**Protein content of untreated Escherichia coli whole-cell lysate [1-452 of 1809]**

This is the whole-cell proteome of untreated Escherichia coli, grown as a blank control in a study testing boron nitride nanosheets and other antibacterial agents. Cells were lysed and their proteins were measured by label-free mass spectrometry.

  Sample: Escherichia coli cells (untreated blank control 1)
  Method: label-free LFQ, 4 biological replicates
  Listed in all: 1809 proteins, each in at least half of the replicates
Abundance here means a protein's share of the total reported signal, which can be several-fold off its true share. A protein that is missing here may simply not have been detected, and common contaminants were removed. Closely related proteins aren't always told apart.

| Rank | Gene | Name | Amount (ppm) |
| --- | --- | --- | --- |
| 1 | tufB/tufA | Elongation factor Tu 2 | 43000 |
| 2 | pflB | Formate acetyltransferase 1 | 31000 |
| 3 | gapA | Glyceraldehyde-3-phosphate dehydrogenase A | 28000 |
| 4 | groEL | Chaperonin GroEL | 18000 |
| 5 | fusA | Elongation factor G | 18000 |
| 6 | cysK | Cysteine synthase A | 18000 |
| 7 | dnaK | Chaperone protein DnaK | 14000 |
| 8 | ompA | Outer membrane protein A | 13000 |
| 9 | eno | Enolase | 12000 |
| 10 | aceE | Pyruvate dehydrogenase E1 component | 11000 |
| 11 | pgk | Phosphoglycerate kinase | 9900 |
| 12 | gadA | Glutamate decarboxylase alpha | 9100 |
| 13 | fbaA | Fructose-bisphosphate aldolase class 2 | 8700 |
| 14 | rpsA | Small ribosomal subunit protein bS1 | 8300 |
| 15 | grcA | Autonomous glycyl radical cofactor | 7900 |
| 16 | lysU | Lysine--tRNA ligase, heat inducible | 7800 |
| 17 | tsf | Elongation factor Ts | 7800 |
| 18 | aceF | Dihydrolipoyllysine-residue acetyltransferase component of pyruvate dehydrogenase complex | 7400 |
| 19 | clpB | Chaperone protein ClpB | 6900 |
| 20 | rplL | Large ribosomal subunit protein bL12 | 6900 |
| 21 | rpoC | DNA-directed RNA polymerase subunit beta' | 6700 |
| 22 | lpdA | Dihydrolipoyl dehydrogenase | 6400 |
| 23 | talB | Transaldolase B | 6400 |
| 24 | atpD | ATP synthase subunit beta | 6400 |
| 25 | ahpC | Alkyl hydroperoxide reductase C | 6300 |
| 26 | rplA | Large ribosomal subunit protein uL1 | 5800 |
| 27 | atpA | ATP synthase subunit alpha | 5700 |
| 28 | rpoA | DNA-directed RNA polymerase subunit alpha | 5400 |
| 29 | tig | Trigger factor | 5300 |
| 30 | rplE | Large ribosomal subunit protein uL5 | 5200 |
| 31 | rpsD | Small ribosomal subunit protein uS4 | 5200 |
| 32 | rplB | Large ribosomal subunit protein uL2 | 5100 |
| 33 | rpoB | DNA-directed RNA polymerase subunit beta | 5100 |
| 34 | rplF | Large ribosomal subunit protein uL6 | 4900 |
| 35 | rpsG | Small ribosomal subunit protein uS7 | 4900 |
| 36 | rplI | Large ribosomal subunit protein bL9 | 4900 |
| 37 | mdh | Malate dehydrogenase | 4900 |
| 38 | dps | DNA protection during starvation protein | 4800 |
| 39 | tpiA | Triosephosphate isomerase | 4800 |
| 40 | rplJ | Large ribosomal subunit protein uL10 | 4700 |
| 41 | adhE | Bifunctional aldehyde-alcohol dehydrogenase AdhE | 4600 |
| 42 | icd | Isocitrate dehydrogenase [NADP] | 4500 |
| 43 | rpsE | Small ribosomal subunit protein uS5 | 4400 |
| 44 | hns | DNA-binding protein H-NS | 4300 |
| 45 | hupA | DNA-binding protein HU-alpha | 4300 |
| 46 | pykF | Pyruvate kinase I | 4200 |
| 47 | cydA | Cytochrome bd-I ubiquinol oxidase subunit 1 | 4000 |
| 48 | sucA | 2-oxoglutarate dehydrogenase E1 component | 4000 |
| 49 | tktA | Transketolase 1 | 3800 |
| 50 | rplM | Large ribosomal subunit protein uL13 | 3800 |
| 51 | pal | Peptidoglycan-associated lipoprotein | 3700 |
| 52 | gnd | 6-phosphogluconate dehydrogenase, decarboxylating | 3700 |
| 53 | sucB | Dihydrolipoyllysine-residue succinyltransferase component of 2-oxoglutarate dehydrogenase complex | 3700 |
| 54 | pgi | Glucose-6-phosphate isomerase | 3600 |
| 55 | gltA | Citrate synthase | 3600 |
| 56 | pta | Phosphate acetyltransferase | 3500 |
| 57 | rpsC | Small ribosomal subunit protein uS3 | 3400 |
| 58 | lpp | Major outer membrane lipoprotein Lpp | 3400 |
| 59 | sodB | Superoxide dismutase [Fe] | 3400 |
| 60 | groES | Co-chaperonin GroES | 3300 |
| 61 | fabI | Enoyl-[acyl-carrier-protein] reductase [NADH] FabI | 3300 |
| 62 | rpsM | Small ribosomal subunit protein uS13 | 3300 |
| 63 | sucC | Succinate--CoA ligase [ADP-forming] subunit beta | 3300 |
| 64 | rpsJ | Small ribosomal subunit protein uS10 | 3200 |
| 65 | acpP | Acyl carrier protein | 3200 |
| 66 | skp | Chaperone protein Skp | 3200 |
| 67 | purA | Adenylosuccinate synthetase | 3200 |
| 68 | tpx | Thiol peroxidase | 3100 |
| 69 | dapD | 2,3,4,5-tetrahydropyridine-2,6-dicarboxylate N-succinyltransferase | 3100 |
| 70 | alaS | Alanine--tRNA ligase | 3100 |
| 71 | rpsB | Small ribosomal subunit protein uS2 | 3100 |
| 72 | katG | Catalase-peroxidase | 3100 |
| 73 | sucD | Succinate--CoA ligase [ADP-forming] subunit alpha | 3000 |
| 74 | acnB | Aconitate hydratase B | 3000 |
| 75 | udp | Uridine phosphorylase | 3000 |
| 76 | aspC | Aspartate aminotransferase | 3000 |
| 77 | rplS | Large ribosomal subunit protein bL19 | 2900 |
| 78 | trxA | Thioredoxin 1 | 2900 |
| 79 | rplV | Large ribosomal subunit protein uL22 | 2900 |
| 80 | ackA | Acetate kinase | 2900 |
| 81 | rplC | Large ribosomal subunit protein uL3 | 2800 |
| 82 | glpK | Glycerol kinase | 2700 |
| 83 | gcvP | Glycine dehydrogenase (decarboxylating) | 2700 |
| 84 | rplK | Large ribosomal subunit protein uL11 | 2700 |
| 85 | deoB | Phosphopentomutase | 2700 |
| 86 | glyA | Serine hydroxymethyltransferase | 2700 |
| 87 | glnA | Glutamine synthetase | 2600 |
| 88 | rplX | Large ribosomal subunit protein uL24 | 2600 |
| 89 | glmS | Glutamine--fructose-6-phosphate aminotransferase [isomerizing] | 2600 |
| 90 | metK | S-adenosylmethionine synthase | 2500 |
| 91 | htpG | Chaperone protein HtpG | 2500 |
| 92 | ileS | Isoleucine--tRNA ligase | 2500 |
| 93 | gpmA | 2,3-bisphosphoglycerate-dependent phosphoglycerate mutase | 2500 |
| 94 | pnp | Polyribonucleotide nucleotidyltransferase | 2500 |
| 95 | rpsF | Small ribosomal subunit protein bS6 | 2400 |
| 96 | narG | Respiratory nitrate reductase 1 alpha chain | 2400 |
| 97 | ptsI | Phosphoenolpyruvate-protein phosphotransferase | 2400 |
| 98 | aspS | Aspartate--tRNA ligase | 2300 |
| 99 | ppa | Inorganic pyrophosphatase | 2300 |
| 100 | thrS | Threonine--tRNA ligase | 2300 |
| 101 | glyS | Glycine--tRNA ligase beta subunit | 2200 |
| 102 | rplO | Large ribosomal subunit protein uL15 | 2200 |
| 103 | pepD | Cytosol non-specific dipeptidase | 2100 |
| 104 | asnS | Asparagine--tRNA ligase | 2100 |
| 105 | rplY | Large ribosomal subunit protein bL25 | 2100 |
| 106 | gltX | Glutamate--tRNA ligase | 2100 |
| 107 | sdhA | Succinate dehydrogenase flavoprotein subunit | 2100 |
| 108 | pyrG | CTP synthase | 2100 |
| 109 | rpsK | Small ribosomal subunit protein uS11 | 2100 |
| 110 | rplR | Large ribosomal subunit protein uL18 | 2100 |
| 111 | rplN | Large ribosomal subunit protein uL14 | 2000 |
| 112 | deoD | Purine nucleoside phosphorylase DeoD-type | 2000 |
| 113 | guaB | Inosine-5'-monophosphate dehydrogenase | 2000 |
| 114 | pepN | Aminopeptidase N | 2000 |
| 115 | ppsA | Phosphoenolpyruvate synthase | 1900 |
| 116 | arcA | Aerobic respiration control protein ArcA | 1900 |
| 117 | ppiB | Peptidyl-prolyl cis-trans isomerase B | 1900 |
| 118 | pykA | Pyruvate kinase II | 1900 |
| 119 | rpsS | Small ribosomal subunit protein uS19 | 1900 |
| 120 | rplD | Large ribosomal subunit protein uL4 | 1900 |
| 121 | rpsP | Small ribosomal subunit protein bS16 | 1900 |
| 122 | lon | Lon protease | 1900 |
| 123 | cadA | Inducible lysine decarboxylase | 1900 |
| 124 | manX | PTS system mannose-specific EIIAB component | 1900 |
| 125 | infB | Translation initiation factor IF-2 | 1900 |
| 126 | serS | Serine--tRNA ligase | 1800 |
| 127 | typA | GTP-binding protein TypA/BipA | 1800 |
| 128 | metE | 5-methyltetrahydropteroyltriglutamate--homocysteine methyltransferase | 1800 |
| 129 | rpmE | Large ribosomal subunit protein bL31 | 1800 |
| 130 | hldD | ADP-L-glycero-D-manno-heptose-6-epimerase | 1800 |
| 131 | nuoG | NADH-quinone oxidoreductase subunit G | 1800 |
| 132 | adk | Adenylate kinase | 1800 |
| 133 | fumA | Fumarate hydratase class I, aerobic | 1800 |
| 134 | rpmD | Large ribosomal subunit protein uL30 | 1800 |
| 135 | ettA | Energy-dependent translational throttle protein EttA | 1700 |
| 136 | nuoC | NADH-quinone oxidoreductase subunit C/D | 1700 |
| 137 | rpsL | Small ribosomal subunit protein uS12 | 1700 |
| 138 | aspA | Aspartate ammonia-lyase | 1700 |
| 139 | proS | Proline--tRNA ligase | 1700 |
| 140 | rpsO | Small ribosomal subunit protein uS15 | 1700 |
| 141 | cspC | Cold shock-like protein CspC | 1700 |
| 142 | accC | Biotin carboxylase | 1700 |
| 143 | leuS | Leucine--tRNA ligase | 1600 |
| 144 | rho | Transcription termination factor Rho | 1600 |
| 145 | pckA | Phosphoenolpyruvate carboxykinase (ATP) | 1600 |
| 146 | hslU | ATP-dependent protease ATPase subunit HslU | 1600 |
| 147 | frdA | Fumarate reductase flavoprotein subunit | 1600 |
| 148 | kdsA | 2-dehydro-3-deoxyphosphooctonate aldolase | 1500 |
| 149 | glpQ | Glycerophosphodiester phosphodiesterase, periplasmic | 1500 |
| 150 | rplQ | Large ribosomal subunit protein bL17 | 1500 |
| 151 | valS | Valine--tRNA ligase | 1500 |
| 152 | deoC | Deoxyribose-phosphate aldolase | 1500 |
| 153 | ppc | Phosphoenolpyruvate carboxylase | 1500 |
| 154 | serC | Phosphoserine aminotransferase | 1400 |
| 155 | ftnA | Bacterial non-heme ferritin | 1400 |
| 156 | rpsH | Small ribosomal subunit protein uS8 | 1400 |
| 157 | nusA | Transcription termination/antitermination protein NusA | 1400 |
| 158 | wrbA | NAD(P)H dehydrogenase (quinone) | 1400 |
| 159 | lysS | Lysine--tRNA ligase | 1400 |
| 160 | rpmB | Large ribosomal subunit protein bL28 | 1400 |
| 161 | atpF | ATP synthase subunit b | 1400 |
| 162 | pheT | Phenylalanine--tRNA ligase beta subunit | 1400 |
| 163 | rpsI | Small ribosomal subunit protein uS9 | 1400 |
| 164 | pgm | Phosphoglucomutase | 1400 |
| 165 | glpD | Aerobic glycerol-3-phosphate dehydrogenase | 1300 |
| 166 | yeaG | Serine/threonine kinase YeaG | 1300 |
| 167 | trpS | Tryptophan--tRNA ligase | 1300 |
| 168 | hupB | DNA-binding protein HU-beta | 1300 |
| 169 | oppA | Periplasmic oligopeptide-binding protein OppA | 1300 |
| 170 | luxS | S-ribosylhomocysteine lyase | 1300 |
| 171 | ftsH | ATP-dependent zinc metalloprotease FtsH | 1300 |
| 172 | kbl | 2-amino-3-ketobutyrate coenzyme A ligase | 1300 |
| 173 | bfr | Bacterioferritin | 1300 |
| 174 | speA | Biosynthetic arginine decarboxylase | 1300 |
| 175 | rplT | Large ribosomal subunit protein bL20 | 1300 |
| 176 | rpsQ | Small ribosomal subunit protein uS17 | 1300 |
| 177 | rpmC | Large ribosomal subunit protein uL29 | 1300 |
| 178 | rplU | Large ribosomal subunit protein bL21 | 1300 |
| 179 | crr | PTS system glucose-specific EIIA component | 1300 |
| 180 | fabF | 3-oxoacyl-[acyl-carrier-protein] synthase 2 | 1200 |
| 181 | metG | Methionine--tRNA ligase | 1200 |
| 182 | rpsT | Small ribosomal subunit protein bS20 | 1200 |
| 183 | maeB | NADP-dependent malic enzyme | 1200 |
| 184 | ribE | 6,7-dimethyl-8-ribityllumazine synthase | 1200 |
| 185 | tolB | Tol-Pal system protein TolB | 1200 |
| 186 | uspA | Universal stress protein A | 1200 |
| 187 | pfkA | ATP-dependent 6-phosphofructokinase isozyme 1 | 1200 |
| 188 | fabB | 3-oxoacyl-[acyl-carrier-protein] synthase 1 | 1200 |
| 189 | atpG | ATP synthase gamma chain | 1200 |
| 190 | guaA | GMP synthase [glutamine-hydrolyzing] | 1200 |
| 191 | malE | Maltose/maltodextrin-binding periplasmic protein | 1200 |
| 192 | hdeB | Acid stress chaperone HdeB | 1100 |
| 193 | sspA | Stringent starvation protein A | 1100 |
| 194 | glnS | Glutamine--tRNA ligase | 1100 |
| 195 | rpsR | Small ribosomal subunit protein bS18 | 1100 |
| 196 | narH | Respiratory nitrate reductase 1 beta chain | 1100 |
| 197 | malP | Maltodextrin phosphorylase | 1100 |
| 198 | cysP | Thiosulfate-binding protein | 1100 |
| 199 | ompX | Outer membrane protein X | 1100 |
| 200 | asd | Aspartate-semialdehyde dehydrogenase | 1100 |
| 201 | crp | DNA-binding transcriptional dual regulator CRP | 1100 |
| 202 | prs | Ribose-phosphate pyrophosphokinase | 1100 |
| 203 | gss | Bifunctional glutathionylspermidine synthetase/amidase | 1100 |
| 204 | rpmA | Large ribosomal subunit protein bL27 | 1100 |
| 205 | asnA | Aspartate--ammonia ligase | 1100 |
| 206 | acrA | Multidrug efflux pump subunit AcrA | 1100 |
| 207 | nuoF | NADH-quinone oxidoreductase subunit F | 1100 |
| 208 | hdeA | Acid stress chaperone HdeA | 1100 |
| 209 | rpsN | Small ribosomal subunit protein uS14 | 1100 |
| 210 | clpP | ATP-dependent Clp protease proteolytic subunit | 1000 |
| 211 | tyrS | Tyrosine--tRNA ligase | 1000 |
| 212 | rpsU | Small ribosomal subunit protein bS21 | 1000 |
| 213 | metQ | D-methionine-binding lipoprotein MetQ | 1000 |
| 214 | nrdA | Ribonucleoside-diphosphate reductase 1 subunit alpha | 990 |
| 215 | acrB | Multidrug efflux pump subunit AcrB | 990 |
| 216 | frr | Ribosome-recycling factor | 980 |
| 217 | rne | Ribonuclease E | 980 |
| 218 | can | Carbonic anhydrase 2 | 970 |
| 219 | galU | UTP--glucose-1-phosphate uridylyltransferase | 970 |
| 220 | bamA | Outer membrane protein assembly factor BamA | 970 |
| 221 | dapA | 4-hydroxy-tetrahydrodipicolinate synthase | 960 |
| 222 | yfcZ | UPF0381 protein YfcZ | 950 |
| 223 | pepB | Peptidase B | 950 |
| 224 | kbp | Potassium binding protein Kbp | 950 |
| 225 | rpoD | RNA polymerase sigma factor RpoD | 950 |
| 226 | ydgH | Protein YdgH | 930 |
| 227 | rbsB | Ribose import binding protein RbsB | 930 |
| 228 | tdh | L-threonine 3-dehydrogenase | 920 |
| 229 | gyrA | DNA gyrase subunit A | 920 |
| 230 | ppiD | Periplasmic chaperone PpiD | 900 |
| 231 | raiA | Ribosome-associated inhibitor A | 900 |
| 232 | zwf | Glucose-6-phosphate 1-dehydrogenase | 900 |
| 233 | manZ | PTS system mannose-specific EIID component | 890 |
| 234 | gcvT | Aminomethyltransferase | 890 |
| 235 | fbp | Fructose-1,6-bisphosphatase class 1 | 890 |
| 236 | fkpA | FKBP-type peptidyl-prolyl cis-trans isomerase FkpA | 890 |
| 237 | hemY | Protein HemY | 880 |
| 238 | osmY | Osmotically-inducible protein Y | 880 |
| 239 | gpmI | 2,3-bisphosphoglycerate-independent phosphoglycerate mutase | 880 |
| 240 | fabD | Malonyl CoA-acyl carrier protein transacylase | 880 |
| 241 | zapB | Cell division protein ZapB | 870 |
| 242 | grpE | Protein GrpE | 870 |
| 243 | gyrB | DNA gyrase subunit B | 860 |
| 244 | ahpF | Alkyl hydroperoxide reductase subunit F | 850 |
| 245 | ftsZ | Cell division protein FtsZ | 840 |
| 246 | atpE | ATP synthase subunit c | 840 |
| 247 | prlC | Oligopeptidase A | 840 |
| 248 | gadC | Glutamate/gamma-aminobutyrate antiporter | 840 |
| 249 | hisS | Histidine--tRNA ligase | 830 |
| 250 | secA | Protein translocase subunit SecA | 830 |
| 251 | iscS | Cysteine desulfurase IscS | 830 |
| 252 | glnH | Glutamine-binding periplasmic protein | 820 |
| 253 | yfbU | UPF0304 protein YfbU | 820 |
| 254 | eda | KHG/KDPG aldolase | 820 |
| 255 | gltB | Glutamate synthase [NADPH] large chain | 810 |
| 256 | ydgA | Protein YdgA | 810 |
| 257 | tnaA | Tryptophanase | 810 |
| 258 | trxB | Thioredoxin reductase | 800 |
| 259 | upp | Uracil phosphoribosyltransferase | 790 |
| 260 | hemL | Glutamate-1-semialdehyde 2,1-aminomutase | 780 |
| 261 | fabG | 3-oxoacyl-[acyl-carrier-protein] reductase FabG | 780 |
| 262 | atpH | ATP synthase subunit delta | 780 |
| 263 | ihfB | Integration host factor subunit beta | 780 |
| 264 | pepA | Cytosol aminopeptidase | 770 |
| 265 | pgl | 6-phosphogluconolactonase | 760 |
| 266 | pepQ | Xaa-Pro dipeptidase | 760 |
| 267 | rpiA | Ribose-5-phosphate isomerase A | 760 |
| 268 | rplP | Large ribosomal subunit protein uL16 | 740 |
| 269 | nfsB | Oxygen-insensitive NAD(P)H nitroreductase | 740 |
| 270 | deoA | Thymidine phosphorylase | 740 |
| 271 | tolC | Outer membrane protein TolC | 740 |
| 272 | mreB | Cell shape-determining protein MreB | 740 |
| 273 | serA | D-3-phosphoglycerate dehydrogenase | 730 |
| 274 | mtnN | 5'-methylthioadenosine/S-adenosylhomocysteine nucleosidase | 730 |
| 275 | gmhA | Phosphoheptose isomerase | 720 |
| 276 | lldD | L-lactate dehydrogenase | 710 |
| 277 | polA | DNA polymerase I | 710 |
| 278 | ptsG | PTS system glucose-specific EIICB component | 710 |
| 279 | accA | Acetyl-coenzyme A carboxylase carboxyl transferase subunit alpha | 710 |
| 280 | yjbJ | UPF0337 protein YjbJ | 710 |
| 281 | pfkB | ATP-dependent 6-phosphofructokinase isozyme 2 | 700 |
| 282 | dcrB | Inner membrane lipoprotein DcrB | 700 |
| 283 | lysC | Lysine-sensitive aspartokinase 3 | 690 |
| 284 | cspE | Cold shock-like protein CspE | 690 |
| 285 | ihfA | Integration host factor subunit alpha | 690 |
| 286 | yaeH | UPF0325 protein YaeH | 680 |
| 287 | fdoG | Formate dehydrogenase-O major subunit | 680 |
| 288 | dld | Quinone-dependent D-lactate dehydrogenase | 680 |
| 289 | hemB | Delta-aminolevulinic acid dehydratase | 680 |
| 290 | infC | Translation initiation factor IF-3 | 680 |
| 291 | cydB | Cytochrome bd-I ubiquinol oxidase subunit 2 | 670 |
| 292 | argS | Arginine--tRNA ligase | 670 |
| 293 | fabH | Beta-ketoacyl-[acyl-carrier-protein] synthase III | 670 |
| 294 | ychF | Ribosome-binding ATPase YchF | 660 |
| 295 | panC | Pantothenate synthetase | 660 |
| 296 | uspG | Universal stress protein UP12 | 650 |
| 297 | slyB | Outer membrane lipoprotein SlyB | 650 |
| 298 | uspE | Universal stress protein E | 640 |
| 299 | pheS | Phenylalanine--tRNA ligase alpha subunit | 640 |
| 300 | surA | Chaperone SurA | 630 |
| 301 | maoP | Macrodomain Ori protein | 630 |
| 302 | ldhA | D-lactate dehydrogenase | 630 |
| 303 | ndh | Type II NADH:quinone oxidoreductase | 620 |
| 304 | tktB | Transketolase 2 | 610 |
| 305 | bamC | Outer membrane protein assembly factor BamC | 610 |
| 306 | ptsH | Phosphocarrier protein HPr | 610 |
| 307 | talA | Transaldolase A | 600 |
| 308 | sra | Stationary-phase-induced ribosome-associated protein | 600 |
| 309 | moaB | Molybdenum cofactor biosynthesis protein B | 600 |
| 310 | ygiW | Protein YgiW | 600 |
| 311 | secD | Protein translocase subunit SecD | 600 |
| 312 | bcp | Peroxiredoxin Bcp | 600 |
| 313 | artI | Putative ABC transporter arginine-binding protein 2 | 600 |
| 314 | yiaF | Uncharacterized protein YiaF | 590 |
| 315 | ridA | 2-iminobutanoate/2-iminopropanoate deaminase | 590 |
| 316 | gcd | Quinoprotein glucose dehydrogenase | 590 |
| 317 | ycaC | Probable hydrolase YcaC | 590 |
| 318 | grxD | Glutaredoxin 4 | 590 |
| 319 | nadE | NH(3)-dependent NAD(+) synthetase | 590 |
| 320 | acnA | Aconitate hydratase A | 590 |
| 321 | degP | Periplasmic serine endoprotease DegP | 580 |
| 322 | dkgA | Methylglyoxal reductase DkgA | 580 |
| 323 | mglB | D-galactose/methyl-galactoside binding periplasmic protein MglB | 580 |
| 324 | folE | GTP cyclohydrolase 1 | 580 |
| 325 | yqhD | NADPH-dependent aldehyde reductase YqhD | 570 |
| 326 | sdhB | Succinate dehydrogenase iron-sulfur subunit | 570 |
| 327 | cyoB | Cytochrome bo(3) ubiquinol oxidase subunit 1 | 570 |
| 328 | mukB | Chromosome partition protein MukB | 570 |
| 329 | secB | Protein-export protein SecB | 560 |
| 330 | minD | Septum site-determining protein MinD | 560 |
| 331 | map | Methionine aminopeptidase | 550 |
| 332 | gsiB | Glutathione-binding protein GsiB | 550 |
| 333 | yqjD | Uncharacterized protein YqjD | 550 |
| 334 | hflK | Modulator of FtsH protease HflK | 540 |
| 335 | cyoA | Cytochrome bo(3) ubiquinol oxidase subunit 2 | 540 |
| 336 | recA | Protein RecA | 540 |
| 337 | rpmG | Large ribosomal subunit protein bL33 | 540 |
| 338 | pepP | Xaa-Pro aminopeptidase | 530 |
| 339 | dcp | Dipeptidyl carboxypeptidase | 520 |
| 340 | efp | Elongation factor P | 520 |
| 341 | speB | Agmatinase | 520 |
| 342 | slyD | FKBP-type peptidyl-prolyl cis-trans isomerase SlyD | 520 |
| 343 | dacC | D-alanyl-D-alanine carboxypeptidase DacC | 520 |
| 344 | hldE | Bifunctional protein HldE | 510 |
| 345 | mscS | Small-conductance mechanosensitive channel | 510 |
| 346 | dksA | RNA polymerase-binding transcription factor DksA | 510 |
| 347 | agp | Glucose-1-phosphatase | 510 |
| 348 | glmM | Phosphoglucosamine mutase | 510 |
| 349 | pdxB | Erythronate-4-phosphate dehydrogenase | 510 |
| 350 | fumB | Fumarate hydratase class I, anaerobic | 500 |
| 351 | mtlA | PTS system mannitol-specific EIICBA component | 500 |
| 352 | cysS | Cysteine--tRNA ligase | 490 |
| 353 | damX | Cell division protein DamX | 470 |
| 354 | gldA | Glycerol dehydrogenase | 470 |
| 355 | pdxH | Pyridoxine/pyridoxamine 5'-phosphate oxidase | 470 |
| 356 | cysI | Sulfite reductase [NADPH] hemoprotein beta-component | 470 |
| 357 | ompR | DNA-binding dual transcriptional regulator OmpR | 470 |
| 358 | galF | UTP--glucose-1-phosphate uridylyltransferase | 470 |
| 359 | ybiB | Uncharacterized protein YbiB | 470 |
| 360 | glmU | Bifunctional protein GlmU | 460 |
| 361 | rpe | Ribulose-phosphate 3-epimerase | 460 |
| 362 | mtlD | Mannitol-1-phosphate 5-dehydrogenase | 460 |
| 363 | yeaD | Putative glucose-6-phosphate 1-epimerase | 450 |
| 364 | purC | Phosphoribosylaminoimidazole-succinocarboxamide synthase | 450 |
| 365 | nfuA | Fe/S biogenesis protein NfuA | 450 |
| 366 | accD | Acetyl-coenzyme A carboxylase carboxyl transferase subunit beta | 450 |
| 367 | ompW | Outer membrane protein W | 440 |
| 368 | dacA | D-alanyl-D-alanine carboxypeptidase DacA | 440 |
| 369 | yfiF | Uncharacterized tRNA/rRNA methyltransferase YfiF | 440 |
| 370 | acuI | Probable acrylyl-CoA reductase AcuI | 440 |
| 371 | gor | Glutathione reductase | 440 |
| 372 | yidC | Membrane protein insertase YidC | 440 |
| 373 | nupC | Nucleoside permease NupC | 440 |
| 374 | ybgI | GTP cyclohydrolase 1 type 2 homolog | 440 |
| 375 | rpoZ | DNA-directed RNA polymerase subunit omega | 440 |
| 376 | cnoX | Chaperedoxin | 430 |
| 377 | ydcL | Uncharacterized lipoprotein YdcL | 430 |
| 378 | glpT | Glycerol-3-phosphate transporter | 430 |
| 379 | dhaM | PEP-dependent dihydroxyacetone kinase, phosphoryl donor subunit DhaM | 430 |
| 380 | ydfG | NADP-dependent 3-hydroxy acid dehydrogenase YdfG | 430 |
| 381 | yhhA | Uncharacterized protein YhhA | 420 |
| 382 | gpt | Xanthine-guanine phosphoribosyltransferase | 420 |
| 383 | pmbA | Metalloprotease PmbA | 420 |
| 384 | purB | Adenylosuccinate lyase | 420 |
| 385 | dmsA | Dimethyl sulfoxide reductase DmsA | 420 |
| 386 | selD | Selenide, water dikinase | 420 |
| 387 | fldA | Flavodoxin 1 | 420 |
| 388 | nuoB | NADH-quinone oxidoreductase subunit B | 420 |
| 389 | degQ | Periplasmic pH-dependent serine endoprotease DegQ | 420 |
| 390 | nmpC | Putative outer membrane porin protein NmpC | 420 |
| 391 | gshB | Glutathione synthetase | 420 |
| 392 | suhB | Nus factor SuhB | 410 |
| 393 | yajC | Sec translocon accessory complex subunit YajC | 410 |
| 394 | hpt | Hypoxanthine phosphoribosyltransferase | 410 |
| 395 | dapB | 4-hydroxy-tetrahydrodipicolinate reductase | 410 |
| 396 | hflC | Modulator of FtsH protease HflC | 400 |
| 397 | lepA | Elongation factor 4 | 400 |
| 398 | greA | Transcription elongation factor GreA | 400 |
| 399 | nrdB | Ribonucleoside-diphosphate reductase 1 subunit beta | 400 |
| 400 | yhhX | Uncharacterized oxidoreductase YhhX | 400 |
| 401 | infA | Translation initiation factor IF-1 | 400 |
| 402 | glpA | Anaerobic glycerol-3-phosphate dehydrogenase subunit A | 390 |
| 403 | murA | UDP-N-acetylglucosamine 1-carboxyvinyltransferase | 390 |
| 404 | nusG | Transcription termination/antitermination protein NusG | 390 |
| 405 | prfB | Peptide chain release factor RF2 | 390 |
| 406 | ybaK | Cys-tRNA(Pro)/Cys-tRNA(Cys) deacylase YbaK | 390 |
| 407 | menB | 1,4-dihydroxy-2-naphthoyl-CoA synthase | 390 |
| 408 | murE | UDP-N-acetylmuramoyl-L-alanyl-D-glutamate--2,6-diaminopimelate ligase | 390 |
| 409 | frdB | Fumarate reductase iron-sulfur subunit | 380 |
| 410 | treC | Trehalose-6-phosphate hydrolase | 380 |
| 411 | zapG | Z-ring associated protein G | 380 |
| 412 | rnb | Exoribonuclease 2 | 380 |
| 413 | uspF | Universal stress protein F | 380 |
| 414 | ygfZ | tRNA-modifying protein YgfZ | 380 |
| 415 | ycfP | UPF0227 protein YcfP | 380 |
| 416 | proQ | RNA chaperone ProQ | 380 |
| 417 | tsx | Nucleoside-specific channel-forming protein Tsx | 370 |
| 418 | dnaJ | Chaperone protein DnaJ | 370 |
| 419 | prc | Tail-specific protease | 370 |
| 420 | yicC | Endoribonuclease YicC | 370 |
| 421 | osmC | Peroxiredoxin OsmC | 370 |
| 422 | fur | Ferric uptake regulation protein | 370 |
| 423 | cbpA | Curved DNA-binding protein | 370 |
| 424 | secY | Protein translocase subunit SecY | 370 |
| 425 | ndk | Nucleoside diphosphate kinase | 370 |
| 426 | sthA | Soluble pyridine nucleotide transhydrogenase | 370 |
| 427 | grxC | Glutaredoxin 3 | 360 |
| 428 | slp | Outer membrane protein Slp | 360 |
| 429 | topA | DNA topoisomerase 1 | 360 |
| 430 | glyQ | Glycine--tRNA ligase alpha subunit | 360 |
| 431 | fabA | 3-hydroxydecanoyl-[acyl-carrier-protein] dehydratase | 350 |
| 432 | uspD | Universal stress protein D | 350 |
| 433 | ilvC | Ketol-acid reductoisomerase (NADP(+)) | 350 |
| 434 | pepT | Peptidase T | 350 |
| 435 | poxB | Pyruvate dehydrogenase [ubiquinone] | 350 |
| 436 | maeA | NAD-dependent malic enzyme | 350 |
| 437 | yibN | Uncharacterized protein YibN | 350 |
| 438 | hsdM | Type I restriction enzyme EcoKI methylase subunit | 350 |
| 439 | rpmF | Large ribosomal subunit protein bL32 | 350 |
| 440 | uvrA | UvrABC system protein A | 340 |
| 441 | accB | Biotin carboxyl carrier protein of acetyl-CoA carboxylase | 340 |
| 442 | asnB | Asparagine synthetase B [glutamine-hydrolyzing] | 340 |
| 443 | nuoE | NADH-quinone oxidoreductase subunit E | 340 |
| 444 | ydfZ | Putative selenoprotein YdfZ | 340 |
| 445 | cdd | Cytidine deaminase | 340 |
| 446 | cysJ | Sulfite reductase [NADPH] flavoprotein alpha-component | 340 |
| 447 | hybC | Hydrogenase-2 large chain | 330 |
| 448 | der | GTPase Der | 330 |
| 449 | nagD | Ribonucleotide monophosphatase NagD | 330 |
| 450 | rplW | Large ribosomal subunit protein uL23 | 330 |
| 451 | gdhA | NADP-specific glutamate dehydrogenase | 330 |
| 452 | bglA | 6-phospho-beta-glucosidase BglA | 330 |

The most abundant proteins are typical of a growing bacterium: elongation factor Tu, glycolytic enzymes such as GapA, enolase and Pgk, and the chaperones GroEL and DnaK. Formate acetyltransferase (PflB) and its glycyl radical partner GrcA rank high, which points to partly fermentative metabolism. Outer membrane protein A and the peptidoglycan-associated lipoprotein Pal represent the cell envelope. Values are each protein's share of the total measured signal, not absolute amounts.